Title: Proteins co-purified with GFP-tagged Hakai short isoform from Drosophila S2R+ cells

Hakai is annotated as a RING-type E3 ubiquitin ligase, although in S2R+ cells its depletion did not reproducibly reduce any ubiquitination site and its catalytic activity proved dispensable for interaction with the m6A writer machinery. It exists in flies as short and long isoforms. The short form lacks an alternative stretch of the second exon and sits in the cytoplasm when overexpressed. Here it was expressed in S2R+ cells as a Myc-GFP fusion, captured on GFP-binding beads after RNase A treatment of the lysate, and compared with captures of Myc-GFP alone.

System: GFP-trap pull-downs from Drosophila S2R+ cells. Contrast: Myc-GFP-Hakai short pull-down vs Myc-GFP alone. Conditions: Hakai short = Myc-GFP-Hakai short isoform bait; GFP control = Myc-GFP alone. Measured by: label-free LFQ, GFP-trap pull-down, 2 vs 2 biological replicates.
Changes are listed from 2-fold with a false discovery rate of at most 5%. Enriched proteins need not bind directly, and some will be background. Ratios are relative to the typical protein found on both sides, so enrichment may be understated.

Of 369 proteins tested, 37 were enriched.

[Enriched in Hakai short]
gene	name	factor	q
Hakai	E3 ubiquitin-protein ligase Hakai	25×	0.0001
Hsp68	Heat shock protein 68	22×	0.0007
Tep4	Thioester-containing protein 4, isoform B	20×	0.0007
REG	LD45860p	10×	0.0007
AGO2	Protein argonaute-2	9.4×	0.0007
eIF3a	Eukaryotic translation initiation factor 3 subunit A	8.8×	0.02
alphaCOP	Coatomer subunit alpha	4.7×	0.005
RnrL	Ribonucleoside-diphosphate reductase large subunit	4.2×	0.03
Alsin2	Putative RNA-binding protein Alsin2	3.9×	0.005
Hsc70-4	Heat shock 70 kDa protein cognate 4	3.2×	0.0009
r	Multifunctional protein r	2.8×	0.005
Sec61alpha	DSec61alpha	2.3×	0.04
Nup154	Nuclear pore complex protein Nup154	2.3×	0.02
Nsun2	tRNA (cytosine(34)-C(5))-methyltransferase	2.3×	0.02
eIF3c	Eukaryotic translation initiation factor 3 subunit C	2.2×	0.01
Sarm	NAD(+) hydrolase sarm1	2.1×	0.02
Sams	S-adenosylmethionine synthase	2.1×	0.05

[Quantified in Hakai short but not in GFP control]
gene name	protein name	replicates detected
vir	Protein virilizer	2/2
fl(2)d	Pre-mRNA-splicing regulator female-lethal(2)D	2/2
Art1	Arginine methyltransferase 1	2/2
Hsp70Aa/Hsp70Ab	Major heat shock 70 kDa protein Aa	2/2
CG9911	CG9911, isoform C	2/2
P32	CG6459 protein	2/2
Act57B/Act87E/Act88F/…	Actin-57B	2/2
RpL37A	Large ribosomal subunit protein eL43	2/2
LKR	Lysine ketoglutarate reductase/saccharopine dehydrogenase, isoform A	2/2
mask	Ankyrin repeat and KH domain-containing protein mask	2/2
tud	Protein tudor	2/2
Flacc	Fl(2)d-associated complex component	2/2
UQCR-C2	AT02348p	2/2
RpL5	Large ribosomal subunit protein uL18	2/2
Tap42	LD07294p	2/2
ATPsyngamma	ATP synthase subunit gamma, mitochondrial	2/2
mod	DNA-binding protein modulo	2/2
Sry-delta	Serendipity locus protein delta	2/2
qkr58E-1	Quaking related 58E-1, isoform D	2/2
eIF3l	Eukaryotic translation initiation factor 3 subunit L	2/2

The MACOM subunits Virilizer, Fl(2)d and Flacc were detected only in the Hakai short pull-downs and not in the Myc-GFP control, so this isoform can also engage the m6A writer machinery when overexpressed. Heat-shock chaperones Hsp68 and Hsp70 are strongly co-enriched, a frequent feature of overexpressed tagged proteins.